Zmynd11 Zinc finger MYND domain-containing protein 11, Mus musculus

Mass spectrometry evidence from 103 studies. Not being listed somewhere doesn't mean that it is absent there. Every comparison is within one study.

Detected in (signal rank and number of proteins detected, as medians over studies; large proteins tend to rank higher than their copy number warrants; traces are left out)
- IMG microglial cells	rank 1400 of 8100 (1 study)
- naive CD4+ T cells	rank 1500 of 4200 (2 studies, 1300 to 1600)
- cerebral microvessels	rank 1200 of 2300 (1 study)
- glomerular endothelial cells	rank 1600 of 4000 (1 study)
- E0771 cells	rank 2200 of 6000 (1 study)
- Th17 cells	rank 2300 of 6000 (1 study)
- mesangial cells	rank 1800 of 3500 (1 study)
- microglia	rank 2700 of 7200 (4 studies, 1300 to 4000)
- kidney glomerulus	rank 3200 of 8800 (1 study)
- CD4+ T cells	rank 2900 of 7100 (4 studies, 1900 to 4000)
- activated CD4+ T cells	rank 2300 of 4400 (1 study)
- NSC-34 cells	rank 2900 of 6300 (1 study)
- forebrain	rank 3200 of 7600 (1 study)
- B cells	rank 2900 of 6000 (3 studies, 1900 to 4100)
- Neuro-2a cells	rank 3200 of 7200 (2 studies, 2200 to 4200)
- spleen B cells	rank 3100 of 5900 (2 studies)
- NIH-3T3 cells	rank 3400 of 6800 (1 study)
- bone marrow neutrophils	rank 2700 of 4200 (1 study)
- intestinal epithelial cells	rank 3500 of 7300 (1 study)
- naive CD8+ T cells	rank 2900 of 4700 (2 studies, 2400 to 3300)
- embryo head	rank 3600 of 7400 (1 study)
- cortical neurons	rank 3300 of 6000 (3 studies, 3200 to 4200)
- colon epithelium (Mus musculus with Citrobacter rodentium)	rank 3400 of 6300 (1 study)
- ML-1 cells	rank 3600 of 7000 (1 study)
- Th2 cells	rank 3700 of 7200 (1 study)
- forebrain excitatory neurons	rank 3000 of 4700 (1 study)
- marginal zone B cells	rank 3100 of 4900 (1 study)
- splenic marginal zone B cells	rank 3100 of 4900 (1 study)
- MH22a cells	rank 3500 of 6300 (1 study)
- T cells	rank 3700 of 6800 (2 studies, 2800 to 4600)
- γδT17 cells	rank 3500 of 6100 (1 study)
- striatum	rank 4100 of 8300 (2 studies, 3100 to 5100)
- glomerulus	rank 3900 of 7400 (2 studies, 3500 to 4300)
- brain	rank 4500 of 9400 (3 studies, 3900 to 4900)
- CD8+ T cells	rank 3800 of 6900 (7 studies, 2700 to 5500)
- glomeruli	rank 4600 of 9700 (1 study)
- muscle stem cells	rank 3900 of 6900 (1 study)
- small intestine epithelium	rank 3300 of 4900 (1 study)
- cortical GFP-negative cells	rank 3200 of 4700 (1 study)
- cortical neurons (Mus musculus with West Nile virus)	rank 3300 of 4800 (1 study)
- cortical astrocytes	rank 3900 of 6500 (1 study)
- colon epithelial cells	rank 4100 of 7300 (2 studies, 4000 to 4200)
- N9 microglia	rank 3800 of 6300 (1 study)
- cerebellum	rank 3800 of 6000 (2 studies, 3700 to 3800)
- astrocytes	rank 3900 of 6100 (1 study)
- hippocampus	rank 4100 of 6900 (4 studies, 2600 to 5400)
- lung	rank 4400 of 8000 (4 studies, 2300 to 4900)
- bone marrow-derived macrophages	rank 4400 of 7800 (1 study)
- lymph node T cells	rank 4200 of 7000 (1 study)
- hepatoma cells	rank 4700 of 8600 (1 study)
- MutuDC cells	rank 4100 of 6400 (1 study)
- embryonic stem cells	rank 4100 of 6400 (1 study)
- liver	rank 4900 of 8600 (5 studies, 2200 to 5800)
- kidney	rank 5400 of 11000 (1 study)
- bone marrow inflammatory monocytes	rank 4500 of 6700 (1 study)
- spleen	rank 4600 of 7100 (2 studies, 3700 to 5500)
- thoracic aorta	rank 4900 of 7900 (1 study)
- cerebral cortex	rank 4900 of 7600 (2 studies, 4000 to 5800)
- C2C12 cells	rank 4800 of 7200 (1 study)
- liver sinusoidal endothelial cells	rank 4500 of 6500 (1 study)
- blood progenitor cells	rank 5100 of 8300 (1 study)
- thymus	rank 5100 of 8000 (1 study)
- somites	rank 5200 of 7800 (1 study)
- fibroblasts	rank 5300 of 7900 (1 study)
- embryonic fibroblasts	rank 5400 of 8000 (2 studies, 5300 to 5400)
- posterior presomitic mesoderm	rank 5300 of 7800 (1 study)
- anterior presomitic mesoderm	rank 5500 of 7800 (1 study)
- thalamus	rank 5900 of 8800 (1 study)

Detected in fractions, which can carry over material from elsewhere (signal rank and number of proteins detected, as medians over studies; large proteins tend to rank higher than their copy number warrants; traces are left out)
- forebrain excitatory neurons, nucleus	rank 380 of 2100 (1 study)

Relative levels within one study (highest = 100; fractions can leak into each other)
- glomerular endothelial cells 100, mesangial cells 69, podocytes 31
- microglia 100, cultured microglia 6, BV-2 cells 1
- fractions of neural stem cells: nucleus 100, cytosol 10, whole 9

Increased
- Acly shRNA knockdown vs control, in mouse C3H10T1/2 cells: 1.8x (n=3)
- 96 h vs 0 h, in mouse embryonic stem cell-derived gastruloids: quantified only in 96 h (n=3)
- 120 h vs 0 h, in mouse embryonic stem cell-derived gastruloids: quantified only in 120 h (n=3)
- Lrrc58 siRNA A vs scramble siRNA, in primary hepatocytes isolated from mouse liver, cultured: 2.6x (n=5)
- Lrrc58 siRNA B vs scramble siRNA, in primary hepatocytes isolated from mouse liver, cultured: 1.9x (n=5)
- tirapazamine-resistant subline (kept in 5 µM tirapazamine) vs parental line, in mouse MH22a hepatoma cells: 1.4x (n=3)
- zygotene vs leptotene spermatocytes, in sorted male germ cells from mouse testis: 4.9x (n=3)
- early pachytene vs zygotene spermatocytes, in sorted male germ cells from mouse testis: 2.5x (n=3)

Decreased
- LPS + IL-4 stimulation vs naive, in primary B cells from mouse lymph nodes, activated in culture: 1.9x (n=3)
- activated vs naive, in primary B cells from mouse lymph nodes: 1.8x (n=3)
- LPS and IL-4 (24 h) vs naive, in CD19+ B cells sorted from lymph nodes of adult C57BL/6 mice: 1.9x (n=3)
- anti-CD40 (40 h) vs naive, in B cells purified from lymph nodes of adult C57BL/6 mice: 1.7x (n=3)
- anti-CD40 + IL-4 (40 h) vs naive, in B cells purified from lymph nodes of adult C57BL/6 mice: 3.7x (n=3)
- anti-IgM (40 h) vs naive, in B cells purified from lymph nodes of adult C57BL/6 mice: 3.4x (n=3)
- anti-IgM + anti-CD40 (40 h) vs naive, in B cells purified from lymph nodes of adult C57BL/6 mice: 4.6x (n=3); this study has 2 more such comparisons
- Compound 27 Elovl1 inhibitor (7 days) vs vehicle, in membrane fraction of bone marrow cells from INR leukemic mice co-cultured with bone marrow endothelial cells: 3.7x (n=3)
- 4 weeks vs 1 week of age, in brain of C57BL/6J mice: 1.5x (n=9)
- CD3/CD28 stimulation for 48 h vs not stimulated, Foxk1 knockout, in CD8+ T cells from wild-type mice: 1.9x (n=4)
- hepatocyte Tsc1 knockout with RagA GTP vs wild type, in livers of adult female mice after 24 h fasting: 1.4x (n=4)
- IL-4 vs untreated, in cultured primary mouse mast cells: 2.8x (n=4)
- IgE and IL-4 vs untreated, in cultured primary mouse mast cells: quantified only in untreated (n=4)
- IgE and IL-33 vs untreated, in cultured primary mouse mast cells: 1.6x (n=4)
- IL-4 and IL-33 vs untreated, in cultured primary mouse mast cells: 2.8x (n=4)
- IgE, IL-4 and IL-33 vs untreated, in cultured primary mouse mast cells: 3.3x (n=4)
- Ndufs4 knockout vs non-targeting control, in allograft tumors of mouse melanoma cells grown in C57BL/6 mice: 1.3x (n=4)

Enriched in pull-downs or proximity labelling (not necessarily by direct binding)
- HA-IKZF1 wild-type pull-down vs control cells pull-down, in anti-HA pull-downs from mouse B3 pre-B cells: 15x (n=3)
- BMAL1 pull-down vs IgG control, with benzonase, in benzonase-treated chromatin immunoprecipitates from formaldehyde-crosslinked liver of C57BL/6N mice: 2.3x (n=4)

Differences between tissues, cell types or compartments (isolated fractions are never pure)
- cerebellum vs frontal cortex, in Mus musculus: 1.8x higher (n=8)
- nucleus vs whole cell input, in mouse neural stem cells: 11x higher (n=4)
- nucleus vs cytosol, in mouse neural stem cells: 9.7x higher (n=4)
- podocytes vs endothelial cells, in Mus musculus: 3.1x lower (n=5)

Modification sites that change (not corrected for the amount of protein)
- S403 phosphorylation (Q8R5C8): pilocarpine-induced status epilepticus vs mock treatment, both 4 h after, diazepam given to both, in hippocampus of adult male C57BL/6N mice: 1.8x higher (n=4)